# Rhodotorula toruloides RHTO_02599 – Ubiquitin-like protein 5

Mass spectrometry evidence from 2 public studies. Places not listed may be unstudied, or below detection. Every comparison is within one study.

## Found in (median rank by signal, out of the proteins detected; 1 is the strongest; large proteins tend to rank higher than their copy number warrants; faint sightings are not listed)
• cultured cells: rank 280 of 2600 (2 studies, 270 to 290)

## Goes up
• 168 h late stationary phase vs 48 h exponential phase, in Rhodotorula toruloides cells grown on xylose in batch bioreactors: 1.5× (n=3)

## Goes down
• xylose vs glucose as carbon source, exponential phase, in Rhodotorula toruloides CCT 7815 cells grown in batch bioreactors in chemically defined mineral medium: 2.7× (n=2)